== Zymomonas mobilis ZMO1766 – Mg2 transporter protein CorA family protein ==

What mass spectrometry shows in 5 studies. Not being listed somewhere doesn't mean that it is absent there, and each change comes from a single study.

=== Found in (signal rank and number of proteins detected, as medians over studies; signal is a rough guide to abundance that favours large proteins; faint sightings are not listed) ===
* cultured cells: no. 1000 of 1600 (5 studies, 720 to 1200)

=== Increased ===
* Zymomonas mobilis ZM4 cultures grown anaerobically; 100% hydrolysate vs minimal medium: 1.7× (n=3)

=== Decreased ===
* cell pellets of Zymomonas mobilis ZM4 expressing Caulobacter crescentus glycosyl hydrolase GH3; cellobiose-adapted growth vs glucose growth: 2× (n=3)